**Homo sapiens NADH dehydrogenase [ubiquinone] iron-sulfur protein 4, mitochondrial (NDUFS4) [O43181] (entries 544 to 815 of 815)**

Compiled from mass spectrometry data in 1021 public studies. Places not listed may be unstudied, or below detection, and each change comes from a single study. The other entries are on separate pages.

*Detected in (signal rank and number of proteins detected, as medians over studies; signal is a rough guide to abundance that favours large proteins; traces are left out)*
• bronchial epithelial cells (Homo sapiens with Severe acute respiratory syndrome coronavirus 2) | #3100 of 5400 (1 study)
• iPSC-derived astrocytes (Homo sapiens with JC polyomavirus) | #3800 of 7600 (1 study)
• LS1034 cells | #3800 of 7900 (1 study)
• HFFF-TERT fibroblasts | #3600 of 6900 (2 studies, 3600 to 3700)
• Huh7 cells (Homo sapiens with SARS coronavirus) | #3500 of 6500 (1 study)
• HFFF2 cells | #3600 of 6700 (1 study)
• SKM-1 cells | #3400 of 6000 (1 study)
• NIH:OVCAR-3 cells | #3100 of 4900 (1 study)
• breast | #3600 of 6600 (2 studies, 3300 to 3900)
• A549 cells (Homo sapiens with Human adenovirus C serotype 5) | #3300 of 5600 (1 study)
• blood neutrophils | #2900 of 4300 (3 studies, 1600 to 3500)
• naive pluripotent stem cells | #2900 of 4300 (1 study)
• HFFF-TERT fibroblasts (Homo sapiens with Vaccinia virus) | #3700 of 6900 (2 studies)
• BT-20 cells | #3500 of 6000 (2 studies, 1500 to 5500)
• trophectoderm-like cells | #4200 of 8600 (1 study)
• urothelial cells | #3900 of 7500 (1 study)
• N/TERT keratinocytes | #3100 of 4700 (1 study)
• ES-2 cells | #3200 of 4800 (1 study)
• HPAC cells | #3600 of 6100 (1 study)
• MM6 cells | #3600 of 5900 (1 study)
• urothelial cells (Homo sapiens with BK polyomavirus) | #4100 of 7500 (1 study)
• LPS141 cells | #4300 of 8200 (1 study)
• fibroblasts (Homo sapiens with human cytomegalovirus) | #3900 of 6600 (1 study)
• ME-1 cells | #3600 of 5800 (1 study)
• pancreatic stroma | #3500 of 5300 (1 study)
• kidney tubules | #3400 of 5000 (1 study)
• KBM-7 cells | #4200 of 7500 (1 study)
• RS4;11 cells | #3700 of 5800 (1 study)
• kidney tubular epithelial cells | #4700 of 9200 (1 study)
• Mono-Mac-6 cells | #3800 of 6000 (1 study)
• GP2d cells | #4000 of 6700 (1 study)
• hTERT RPE-1 cells | #4400 of 7800 (2 studies, 4000 to 4700)
• HFFF2 cells (Homo sapiens with Human betaherpesvirus 5) | #4100 of 6800 (1 study)
• KM12SM cells | #4100 of 6700 (1 study)
• PL-21 cells | #3800 of 5700 (1 study)
• U-937 cells | #3800 of 5800 (3 studies, 2400 to 3900)
• MFM223 and MDA-MB-231 cells | #4200 of 6900 (1 study)
• pleura | #3800 of 5500 (1 study)
• fibroblasts (Homo sapiens with Murine respirovirus) | #4300 of 7300 (1 study)
• OECM-1 cells | #4200 of 6700 (1 study)
• SW1463 cells | #4800 of 8600 (1 study)
• cancer cell lines | #4400 of 6900 (2 studies, 4100 to 4700)
• iPSC-derived retinal pigment epithelium | #4600 of 7600 (1 study)
• cervical squamous cell carcinoma cells | #4200 of 6300 (1 study)
• renal proximal tubular epithelial cells | #4600 of 7500 (1 study)
• TIG-3 cells | #4400 of 6700 (1 study)
• iPSC-derived midbrain progenitor cells | #4400 of 6700 (1 study)
• BJ-5ta cells | #4300 of 6400 (1 study)
• HMy2.C1R cells | #4800 of 7700 (1 study)
• 1321N1 cells | #5700 of 11000 (1 study)
• articular chondrocytes | #4700 of 7200 (1 study)
• renal proximal tubular epithelial cells (Homo sapiens with BK polyomavirus) | #4900 of 7500 (1 study)
• NCI-H1568 cells | #4800 of 7200 (1 study)
• LM2 cells | #5100 of 7400 (1 study)
• lymphoma cell lines | #6100 of 9100 (1 study)

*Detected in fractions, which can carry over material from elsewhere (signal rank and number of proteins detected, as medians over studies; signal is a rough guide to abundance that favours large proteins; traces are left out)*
• SK-N-AS cells, plasma membrane | #180 of 4400 (1 study)
• HCT116 cells, mitochondria | #190 of 2700 (1 study)
• substantia nigra, synaptosomes | #120 of 1100 (1 study)
• neuroblastoma xenograft, plasma membrane | #300 of 4300 (1 study)
• HEK293T cells, mitochondria | #310 of 2700 (2 studies, 300 to 320)
• U2OS cells, mitochondria-enriched membranes | #380 of 3900 (1 study)
• SK-N-BE(2)-C cells, plasma membrane | #450 of 4900 (1 study)
• skeletal muscle, mitochondria-enriched fraction | #220 of 1100 (1 study)
• dermal fibroblasts, extracellular matrix | #260 of 1400 (1 study)
• prefrontal cortex, extracellular vesicles | #200 of 820 (1 study)
• U2OS cells, mitochondrial membranes | #430 of 3600 (1 study)
• hippocampus, RIPA buffer extract | #470 of 4200 (1 study)
• induced pluripotent stem cells, mitochondria-enriched membranes | #440 of 3300 (1 study)
• fibroblasts, mitochondria | #370 of 2300 (1 study)
• brain white matter, myelin | #540 of 4600 (1 study)
• caudate nucleus, extracellular vesicles | #240 of 840 (1 study)
• umbilical vein endothelial cells, mitochondria | #450 of 2900 (1 study)
• HEK293F cells, sucrose cushion pellet | #380 of 2000 (1 study)
• angular gyrus, Sarkosyl-soluble fraction | #560 of 4000 (1 study)
• hippocampus, extracellular vesicles | #260 of 870 (1 study)
• K562 cells, mitochondria | #500 of 3100 (1 study)
• HAP1 cells, mitochondria | #470 of 2700 (1 study)
• K562 cells, mitochondria insoluble fraction | #500 of 2700 (1 study)
• fibroblasts, mitochondria-enriched membranes | #550 of 3100 (1 study)
• SH-SY5Y cells, cell surface | #530 of 2300 (1 study)
• Kelly cells, plasma membrane | #670 of 3400 (1 study)
• HEK293 cells, mitochondria | #860 of 5200 (4 studies, 540 to 960)
• IMR-5 cells, plasma membrane | #810 of 4500 (1 study)
• NLF cells, plasma membrane | #850 of 4300 (1 study)
• HEK293 cells, polysome fractions 9-10 | #710 of 2900 (1 study)
• retina, RIPA buffer extract | #890 of 4600 (1 study)
• brain, sarkosyl-insoluble fraction | #680 of 2500 (1 study)
• NCCIT cells, membranes | #790 of 3400 (1 study)
• HEK293F cells, microsomes | #830 of 3500 (1 study)
• BV-173 cells, cell surface | #710 of 2500 (1 study)
• RPMI 8226 cells, cell surface | #790 of 2900 (2 studies, 590 to 990)
• NBL-S cells, plasma membrane | #1200 of 4800 (1 study)
• RPE1 cells, chromatin | #1200 of 4600 (1 study)
• iPSC-derived cardiac fibroblast matrix, decellularized extracellular matrix | #1400 of 5700 (1 study)
• NB-EBC1 cells, plasma membrane | #1300 of 5000 (1 study)
• cerebral cortex, microvessels | #1500 of 6100 (1 study)
• BLaER1 cells, chromatin | #1400 of 4800 (1 study)
• cerebral cortex, synaptoneurosomes | #1500 of 5400 (1 study)
• IMR-90 cells, soluble fraction | #1800 of 7100 (1 study)
• glioblastoma cells, mitochondria-associated membranes | #2200 of 7500 (1 study)

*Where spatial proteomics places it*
• mitochondrion | U2OS cells, NCI-H1568 cells, NCI-H1975 cells, NCI-H2009 cells, NCI-H727 cells, Flp-In 293 cells, MRC-5 cells, fibroblasts, liver, HEK293 cells, SGBS adipocytes, THP-1 cells, iNeurons, iPSC-CMs, CFBE41o- cells, A549 cells

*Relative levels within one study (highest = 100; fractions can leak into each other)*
• autonomic ganglia cancer cell lines 100, haematopoietic and lymphoid cancer cell lines 89, prostate cancer cell lines 67, upper aerodigestive tract cancer cell lines 64, down to thyroid cancer cells 27
• SK-BR-3 cells 100, LCC2 cells 74, MCF7 cells 58, HCC1187 cells 57, down to HCC1937 cells 43
• RKO cells 100, induced pluripotent stem cells 41, HT-29 cells 36
• HL-60 cells 100, OCI-AML3 cells 83, MV4-11 cells 79, MOLM-13 cells 77, down to ML-2 cells 18
• KYSE-270 cells 100, TT cells 51, SU.86.86 cells 38, COR-L24 cells 25
• HepG2 cells 100, SNU-387 cells 57, HuH-1 cells 45, PLC/PRF/5 cells 44, down to Hep3B cells 24
• K562 cells 100, MCF7 cells 99, A431 cells 94, BLM cells 93, down to LPS141 cells 31
• SW1990 cells 100, AsPC-1 cells 96, HPAC cells 51, PANC-1 cells 47, down to MIA PaCa-2 cells 32
• LNCaP cells 100, MCF7 cells 51, HepG2 cells 49, U2OS cells 47, down to HEK293 cells 16
• HepG2 cells 100, SNU-387 cells 56, HuH-1 cells 45, PLC/PRF/5 cells 43, down to PH5CM-LTb1 cells 20
• MCF10A cells 100, BT-549 cells 42, MDA-MB-231 cells 27
• fractions of MDA-MB-231 cells: motile vesicles 100, blebbisomes 63, large extracellular vesicles 13

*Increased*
• 6 Gy irradiation (48 h) vs untreated, in PBRM1 knockout cells — human 1BR3-hTERT immortalized fibroblasts — 1.4-fold (n=2)
• gemcitabine (20 nM, 24 h) vs untreated — human A375 melanoma cells — 1.6-fold (n=3)
• RTCB knockout vs non-targeting control, both pre-treated with interferon alpha — human A549 lung adenocarcinoma cells pre-treated with interferon alpha — 1.8-fold (n=4)
• osteogenic induction for 14 days vs growth medium (day 0), mock control cells — human ASC/TERT1 adipose-derived mesenchymal stem cells carrying an empty vector — 1.8-fold (n=3)
• osteogenic induction for 14 days vs growth medium (day 0), control shRNA cells — human ASC/TERT1 adipose-derived mesenchymal stem cells carrying a control shRNA vector — 1.5-fold (n=3)
• HIV-1 and SARS-CoV-2 co-infection vs mock — primary human brain astrocytes cultured from healthy cortical tissue — 1.4-fold (n=3)
• adipogenic differentiation (14 days) vs undifferentiated — human bone marrow-derived mesenchymal stromal cells expanded in culture — 2.4-fold (n=5)
• directed maturation protocol vs serum-free protocol — human pluripotent stem cell-derived cardiac organoids — 1.8-fold (n=4)
• cortical organoids (IDMA medium) vs undifferentiated iPSCs — 10-week cortical organoids differentiated from human induced pluripotent stem cells vs human induced pluripotent stem cells (UCLiOO017-A-1 line) — 1.9-fold (n=3)
• conversion into adipocyte-like cells vs non-converted fibroblasts — normal human dermal fibroblasts cultured in vitro — 2.1-fold (n=6)
• 120 days of differentiation vs undifferentiated stem cells — human neocortex-derived neuroepithelial stem cell cultures — 1.8-fold (n=2)
• rosiglitazone vs solvent control — adipocytes differentiated in culture from stromal vascular fraction cells of human subcutaneous adipose tissue — 1.9-fold (n=7)
• HSV-1 infection 72 h vs 0 h — human gingival fibroblasts cultured in vitro — 1.7-fold (n=3)
• NUP58 hypomorphic mutant clones vs empty vector control, both early passage — human HAP1 cells — 1.6-fold (n=3)
• E326K GCase overexpression vs empty vector — human Flp-In T-REx HEK293 cells inducibly expressing V5-FLAG-tagged GCase or empty vector — 2-fold (n=2)
• alternative oxidase expression vs none, in COX4I1/COX4I2 knockout cells — human HEK293 cells — 4.5-fold (n=3, technical repeats)
• alternative oxidase expression vs none, in COX6B1 knockout cells — human HEK293 cells — 4.2-fold (n=3, technical repeats)
• AOX expression in COX6B1 knockout vs COX6B1 knockout — human HEK293 cells — 3.9-fold (n=3)
• narciclasine (24 h) vs DMSO — human HMC3 microglial cells — 1.8-fold (n=3)
• Torin2 (24 h) vs DMSO — human HMC3 microglial cells — 2.4-fold (n=3)
• replicative senescent vs proliferative — NP-40-insoluble fraction of human IMR90 lung fibroblasts — 1.6-fold (n=4)
• replicative senescent vs proliferative, both ATP-supplemented — NP-40-insoluble fraction of human IMR90 lung fibroblasts — 1.7-fold (n=4)
• induced hepatocytes vs iPSCs, both control — induced hepatocytes differentiated from human iPSCs in culture vs human induced pluripotent stem cells — 1.6-fold (n=5)
• day 8 vs day 0 of neuronal differentiation — H9 human embryonic stem cells differentiating into induced neurons by NGN2 induction — 1.5-fold (n=2)
• day 10 vs day 0 of neuronal differentiation — H9 human embryonic stem cells differentiating into induced neurons by NGN2 induction — 1.9-fold (n=2)
• day 12 vs day 0 of neuronal differentiation — H9 human embryonic stem cells differentiating into induced neurons by NGN2 induction — 2.1-fold (n=2)
• day 7 of neuronal induction vs undifferentiated iPSCs — human iPSC-derived cells carrying doxycycline-inducible NGN2, cultured feeder-free — 1.7-fold (n=3)
• day 14 of neuronal induction vs undifferentiated iPSCs — human iPSC-derived cells carrying doxycycline-inducible NGN2, cultured feeder-free — 1.6-fold (n=3)
• day 7 of neuronal differentiation vs undifferentiated iPSCs — human KOLF2.1J iPSCs differentiated into neurons in culture — 2.1-fold (n=5)
• day 28 of neuronal differentiation vs undifferentiated iPSCs — human KOLF2.1J iPSCs differentiated into neurons in culture — 2.3-fold (n=5)
• day 5 vs day 0 of doxycycline-induced NGN3 differentiation — human NGN3-inducible iPSC-derived neurons (NGN3m line) differentiated in culture — 1.5-fold (n=3)
• day 5 vs day 3 of doxycycline-induced NGN3 differentiation — human NGN3-inducible iPSC-derived neurons (NGN3m line) differentiated in culture — 1.6-fold (n=3)
• day 11 of differentiation vs day 0 iPSCs — human Ff-I01 iPSCs differentiated into hepatocyte-like cells in 2D culture — 1.3-fold (n=3)
• day 13 of differentiation vs day 0 iPSCs — human Ff-I01 iPSCs differentiated into hepatocyte-like cells in 2D culture — 2-fold (n=3)
• day 17 of differentiation vs day 0 iPSCs — human Ff-I01 iPSCs differentiated into hepatocyte-like cells in 2D culture — 4.1-fold (n=2)
• day 21 of differentiation vs day 0 iPSCs — human Ff-I01 iPSCs differentiated into hepatocyte-like cells in 2D culture — 2.8-fold (n=3)
• basal-out suspension culture vs Matrigel culture, both in differentiation medium for 6 days — human jejunal enteroids derived from adult stem cells — 1.6-fold (n=4)
• chronic BRAF-inhibitor resistant vs parental, both DMSO-treated — human K029A melanoma cells — 1.4-fold (n=3)
• PMA vs untreated, in SNORD127-inactivated cells — human K562 cells with SNORD127 gene inactivated — 1.8-fold (n=3)
• PMA vs untreated, in SNORD98-inactivated cells — human K562 cells with SNORD98 gene inactivated — 1.7-fold (n=4)
• PMA vs untreated, in SNORD91A-inactivated cells — human K562 cells with SNORD91A gene inactivated — 2-fold (n=4)
• imatinib-resistant ImR vs parental K562, both drug-free — human K562 chronic myeloid leukemia cells and their imatinib-resistant derivative ImR — 1.5-fold (n=4)
• differentiation day 1 (24 h) vs proliferating myoblasts (day -1) — immortalized human KM155C25 skeletal muscle satellite cells — 1.3-fold (n=3)
• differentiation day 2 (48 h) vs proliferating myoblasts (day -1) — immortalized human KM155C25 skeletal muscle satellite cells — 1.4-fold (n=3)
• differentiation day 3 (72 h) vs proliferating myoblasts (day -1) — immortalized human KM155C25 skeletal muscle satellite cells — 1.4-fold (n=3)
• differentiation day 4 (96 h) vs proliferating myoblasts (day -1) — immortalized human KM155C25 skeletal muscle satellite cells — 1.5-fold (n=3)
• co-culture with neural progenitor cells vs spheroids alone — human MCF-7 breast cancer cells FACS-sorted from 3D spheroids — 1.4-fold (n=4)
• palbociclib (7 days) vs DMSO, in serum-containing medium — human MDA-MB-231 breast cancer cells — 1.5-fold (n=2)
• palbociclib (7 days) vs DMSO, serum-free medium for the last 24 h — human MDA-MB-231 breast cancer cells — 1.5-fold (n=3)
• radioresistant vs parental (radiosensitive) — human MDA-MB-231 triple-negative breast cancer cells — 1.7-fold (n=3)
• formalin-fixed paraffin-embedded vs fresh frozen preservation — WHO grade I meningioma tumour tissue from patients — 1.8-fold (n=8)
• E14 (1 µM, 18 h) vs DMSO — human MM.1S multiple myeloma cells — 2.1-fold (n=4)
• CAF-induced MDSC vs immature dendritic cells — monocyte-derived myeloid cells from healthy human blood donors — 1.6-fold (n=3)
• IGF1 supplementation vs none, day 8 of differentiation — primary human myotubes differentiated in culture from skeletal muscle myoblasts in serum-free medium — 1.6-fold (n=4)
• IGF1 supplementation vs none, day 9 of differentiation — primary human myotubes differentiated in culture from skeletal muscle myoblasts in serum-free medium — 1.5-fold (n=4)
• RMC-7977 (168 h) vs DMSO — human PANC-1 pancreatic cancer cells — 1.5-fold (n=3)
• day 59 duct-like organoids vs day 13 pancreatic progenitors — pancreatic cells differentiated in vitro from human embryonic stem cell line HUES8 — 1.9-fold (n=3)
• 500 nM brequinar (7 days) vs DMSO — human PaTu-8902 pancreatic cancer cells — 1.5-fold (n=3)
• 5 uM brequinar (7 days) vs DMSO — human PaTu-8902 pancreatic cancer cells — 1.5-fold (n=3)
• 5 uM brequinar (24 h) vs DMSO — human PaTu-8988T pancreatic cancer cells — 1.4-fold (n=3)
• long-term zinc treatment vs untreated — human PC-3 prostate cancer cells — 1.8-fold (n=3)
• retinoic acid in 10% FBS for 6 days vs undifferentiated — human SH-SY5Y neuroblastoma cells — 2-fold (n=3)
• retinoic acid then retinoic acid plus TPA in 10% FBS for 6 days vs undifferentiated — human SH-SY5Y neuroblastoma cells — 1.6-fold (n=3)
• retinoic acid in 3% FBS for 6 days vs undifferentiated — human SH-SY5Y neuroblastoma cells — 2.1-fold (n=3)
• long-term endurance training vs untrained, in men — vastus lateralis skeletal muscle of adult men — 1.4-fold (n=9)
• long-term endurance training vs untrained, in women — vastus lateralis skeletal muscle of adult women — 1.4-fold (n=8)
• SW620 vs SW480 cells — human SW620 colorectal adenocarcinoma cells vs human SW480 colorectal adenocarcinoma cells — 1.5-fold (n=3)
• day 60 vs day 40 — intact dorsal forebrain-enriched telencephalic organoids grown from human H9 embryonic stem cells — 1.4-fold (n=3)
• MVA infection (12 h) vs mock-infected (12 h) — PMA-differentiated human THP-1 macrophages — 1.4-fold (n=2)
• MVA infection with cytosine arabinoside (12 h) vs mock-infected (12 h) — PMA-differentiated human THP-1 macrophages — 1.4-fold (n=2)
• PMA-differentiated M0 macrophages vs undifferentiated THP-1 monocytes — PMA-differentiated human THP-1 macrophages vs human THP-1 cells — 1.8-fold (n=3)
• reconditioning with whole blood vs decellularized — tissue-engineered human veins — 2.6-fold (n=15)

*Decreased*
• ITM2B knockdown vs control — migrasomes purified from human 786-O renal carcinoma cells — 1.7-fold (n=3)
• riboflavin-deficient vs 1 µM riboflavin medium, 96 h — human A375 melanoma cells — 4-fold (n=5)
• riboflavin-deficient vs 1 µM riboflavin medium, 144 h — human A375 melanoma cells — 6.6-fold (n=5)
• actinomycin D + nutlin-3a vs untreated — human A549 lung carcinoma cells (lysate) — 2.1-fold (n=3)
• adrenocortical tumour vs normal adrenal tissue — adrenal gland tissue from children — 1.7-fold (n=32)
• LPS (24 h) vs untreated — differentiated polarized monolayers of human ARPE-19 cells — 1.3-fold (n=3)
• EBV infection (2 days) vs uninfected — primary B cells isolated from human peripheral blood and cultured — 1.5-fold (n=3)
• EBV infection (4 days) vs uninfected — primary B cells isolated from human peripheral blood and cultured — 1.5-fold (n=3)
• EBV infection (7 days) vs uninfected — primary B cells isolated from human peripheral blood and cultured — 1.5-fold (n=3)
• EBV infection (14 days) vs uninfected — primary B cells isolated from human peripheral blood and cultured — 1.4-fold (n=3)
• paraquat (100 µM, 24 h) vs untreated — primary human brain microvascular endothelial cells — 4.3-fold (n=3)
• BT-549 triple-negative breast cancer cells vs non-tumorigenic MCF-10A cells — human BT-549 breast cancer cells vs human MCF-10A breast epithelial cells — 2.4-fold (n=9)
• TNFa-mix vs untreated — human Caco-2 cells — 1.9-fold (n=6)
• IMT1 (24 h) vs untreated — cultured human cancer cells — 2.3-fold (n=5)
• IMT1 (96 h) vs untreated — cultured human cancer cells — 3.4-fold (n=5)
• primary colorectal cancer tumour vs normal colon tissue — formalin-fixed paraffin-embedded tissue from colorectal cancer patients — 1.6-fold (n=16)
• colorectal cancer tumor vs adjacent normal tissue — colon tissue from colorectal cancer patients — 1.5-fold (n=45)
• colorectal adenocarcinoma vs matched benign colonic mucosa — colorectal adenocarcinoma tissue of colorectal cancer patients vs colonic mucosa of colorectal cancer patients — 1.8-fold (n=15)
• GC7 vs untreated — human DU145 prostate cancer cells — 1.6-fold (n=3)
• Barth syndrome vs non-failing donors — left ventricular heart tissue of humans — 2.8-fold (n=13)
• ATP5MG-tFT expression vs no fusion protein — human HEK293 Flp-In T-REx cells — 1.9-fold (n=4)
• GTPBP8 knockout vs wild type — mitochondria isolated from human HEK293 cells — 16-fold (n=3)
• COX6B1 knockout vs wild type — human HEK293 cells — 6-fold (n=3)
• ATP5F1B knockout vs wild type — human HEK293 cells — 9.9-fold (n=3)
• SDHA knockout vs control — human HEK293 cells — 3.5-fold (n=3)
• CRISTA (SMIM26) knockout vs scramble control — mitochondria isolated from human HEK293T cells — 2-fold (n=4)
• DMAC1 knockout vs wild type — human HEK293T cells — quantified only in wild type (n=3)
• FOXRED1 knockout vs wild type — human HEK293T cells — 3.6-fold (n=3)
• NDUFB10 knockout vs wild type — human HEK293T cells — quantified only in wild type (n=3)
• NDUFS2 knockout vs wild type — human HEK293T cells — quantified only in wild type (n=3); this study has 2 more such comparisons
• MG132 vs DMSO in complete medium — human HEK293T cells — 1.6-fold (n=4)
• MG132 vs DMSO in cysteine-free medium — human HEK293T cells — 2-fold (n=4)
• two weeks vs one week in culture, untreated — 3D spheroids of primary human hepatocytes — 2.7-fold (n=3)
• elesclomol with CuCl2 vs vehicle (DMSO) — human HT-1080 fibrosarcoma cells — 1.9-fold (n=3)
• 25 µM mitragynine (24 h) vs DMSO vehicle — human HT-29 colorectal adenocarcinoma cells — 2.9-fold (n=5)
• day 60 vs day 5 of maturation, cTnC D65A mutant — human iPSC-derived cardiomyocytes — 3.3-fold (n=3)
• MYLIP knockdown vs non-targeting control — lysosomes isolated by Lyso-IP from human K562 CRISPRi cells (total lysosomal extract) — 1.5-fold (n=3)
• ATP6V1E1 knockdown vs non-targeting control — lysosomes isolated by Lyso-IP from human K562 CRISPRi cells (total lysosomal extract) — 1.4-fold (n=3)
• chromophobe renal cell carcinoma tumour vs adjacent healthy kidney tissue — adjacent non-tumour kidney tissue from patients with chromophobe renal cell carcinoma — 4.3-fold (n=10)
• day 34 vs day 22 of differentiation — kidney organoids differentiated from human induced pluripotent stem cells — 2.4-fold (n=3)
• hepatocellular carcinoma tumor vs adjacent non-tumor tissue — liver tissue from patients with hepatocellular carcinoma — 3-fold (n=124)
• lymphocyte-rich hepatocellular carcinoma vs adjacent normal tissue — formalin-fixed paraffin-embedded liver tissue from patients with hepatocellular carcinoma — 1.5-fold (n=13)
• severe alcohol-related hepatitis vs healthy liver — RIPA-soluble protein fraction of human liver tissue — 1.6-fold (n=11)
• apalutamide-resistant vs parental — human LNCaP prostate cancer cells grown as 3D organoids in matrix — 1.6-fold (n=4)
• TR-57 (150 nM, 48 h) vs DMSO vehicle — human MDA-MB-231 triple-negative breast cancer cells — 7.4-fold (n=11)
• MDA-MB-231 triple-negative breast cancer cells vs non-tumorigenic MCF-10A cells — human MDA-MB-231 breast cancer cells vs human MCF-10A breast epithelial cells — 3.7-fold (n=9)
• PMA vs untreated — human MO3.13 oligodendroglial cell line — quantified only in Control (n=3)
• pancreatic ductal adenocarcinoma vs normal — formalin-fixed paraffin-embedded pancreas tissue from people — 1.9-fold (n=9)
• doxycycline-induced EWSR1-FLI1 knockdown vs untreated — human RD-ES Ewing sarcoma cells with doxycycline-inducible EWSR1-FLI1 shRNA — 1.8-fold (n=3)
• day 18 vs day 0 of neuronal induction, 3D culture — human ReNcell neural stem cells differentiated into neurons — 2.5-fold (n=2)
• 48 h after enzymatic dissociation vs undissociated monolayer — human induced pluripotent stem cell-derived retinal pigment epithelium monolayers — 1.4-fold (n=3)
• salivary duct carcinoma vs non-tumoral tissue — FFPE salivary gland tissue from patients — 8.7-fold (n=3)
• differentiation for 10 days vs undifferentiated, wild type — human SH-SY5Y neuroblastoma cells — 2.2-fold (n=3)
• 10-fold excess cysteine vs complete medium (24 h) — human SKBR3 cells — 2-fold (n=3)
• temozolomide for 21 days vs untreated — human U251 glioblastoma cells under continuous temozolomide treatment — 1.8-fold (n=5)
• 32 °C vs 37 °C in non-silencing control cells — human U-2 OS osteosarcoma cells — 1.6-fold (n=4)
• 32 °C vs 37 °C in CPSF6 knockdown cells — human U-2 OS osteosarcoma cells — 1.7-fold (n=4)
• etoposide-resistant WERI-ETOR vs parental WERI-RB1 — human WERI-RB1 retinoblastoma cells — 1.6-fold (n=5)

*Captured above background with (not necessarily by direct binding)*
• TMEM126A-Flag pull-down vs wild-type control, digitonin — anti-FLAG pull-downs from human cultured cells — quantified only in TMEM126A-Flag Dig (n=3)
• FLAG-SFXN4 pull-down vs control pull-down — anti-FLAG pull-downs from human HEK293 cells — 4.7-fold (n=3)
• COX4-FLAG pull-down vs untagged control — anti-FLAG pull-downs from human HEK293 cells — quantified only in COX4-FLAG WT (n=3)
• MTS-APEX2 labelling pull-down vs negative control — streptavidin pull-downs of biotin-labelled proteins from human HEK293 cells expressing mitochondrial matrix-targeted APEX2 — quantified only in MTS-APEX2 (n=3)
• anti-SSBP1 antibody vs control IgG — antibody-guided proximity-labeling pull-downs from human HEK293T cells — quantified only in SSBP1 antibody (n=3)
• NDUFAB1-FLAG pull-down vs wild-type control pull-down — anti-FLAG pull-downs from human HEK293T cells — quantified only in NDUFAB1-FLAG (n=3)
• AFG3L2-His pull-down vs cells without His-tagged bait — anti-His pull-downs from human HEK293T Flp-In T-REx cells after DSP cross-linking and digitonin lysis — 7-fold (n=4)
• AFG3L2 E408Q-His pull-down vs cells without His-tagged bait — anti-His pull-downs from human HEK293T Flp-In T-REx cells after DSP cross-linking and digitonin lysis — 4.2-fold (n=4)
• mEGFP-SEC22B pull-down vs mEGFP alone pull-down — GFP-Trap pull-downs from lentivirally transduced human HUVECs — 28-fold (n=3)
• TurboID-Δ133p53β pull-down vs TurboID alone — streptavidin pull-downs from human U2OS Flp-In T-REx cells expressing TurboID fusions, induced with tetracycline for 24 h — quantified only in Δ133p53β (n=3)

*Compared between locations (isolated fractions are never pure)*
• density fraction 7 (mitochondria-enriched EVs) vs fraction 4 (endo-lysosomal-enriched EVs) — extracellular vesicles isolated by density gradient from postmortem brain tissue of individuals with Alzheimer's disease — 4.3-fold higher (n=8)
• membrane/organelle fraction vs cytosol, resting cells — Homo sapiens CD4+ T cells — 3.6-fold higher (n=3)
• fibroblasts vs iPSCs — Homo sapiens — 1.7-fold higher (n=3)
• HCT116 vs HCT15 cells, both with BSA vehicle — Homo sapiens — 1.6-fold higher (n=6)
• microsomes vs cell lysate — human HEK293T cells expressing cleavable epitope-tagged REEP5 — 2.8-fold lower (n=3)
• microsomes vs cell lysate — human HEK293T cells expressing cleavable epitope-tagged SEC61b — 1.4-fold lower (n=3)
• hepatic stellate cells vs hepatocytes — Homo sapiens — 5.3-fold lower (n=3)
• HepG2 cells vs PH5CH hepatocytes — Homo sapiens — 3.5-fold higher (n=3)
• 100,000 g pellet vs 10,000 g pellet — extracellular vesicles from conditioned medium of human Jurkat cells — 8.4-fold higher (n=3)
• KURAMOCHI vs OVSAHO cells — Homo sapiens — 2.6-fold lower (n=6)
• KURAMOCHI vs CAOV3 cells — Homo sapiens — 1.9-fold lower (n=6)
• liver sinusoidal endothelial cells vs hepatocytes — Homo sapiens — 10-fold lower (n=3)
• hSYN1::dTomato+ neurons vs SOX2::EGFP+ progenitors at day 40 — Homo sapiens — 1.4-fold higher (n=3)
• hSYN1::dTomato+ neurons vs SOX2::EGFP+ progenitors at day 60 — Homo sapiens — 1.5-fold higher (n=3)
• hSYN1::dTomato+ neurons vs SOX2::EGFP+ progenitors at day 90 — Homo sapiens — 1.3-fold higher (n=3)
• PC3 vs 22RV1 cells, both vehicle controls in full medium — Homo sapiens — 2.9-fold lower (n=2)
• RKO cells vs iPSCs — Homo sapiens — 2.4-fold higher (n=3)
• whole adipose tissue vs stromal vascular fraction — Homo sapiens — 1.6-fold higher (n=7)
• white matter vs cortex in control brain — laser-microdissected formalin-fixed post-mortem human brain tissue — 2.2-fold lower (n=3)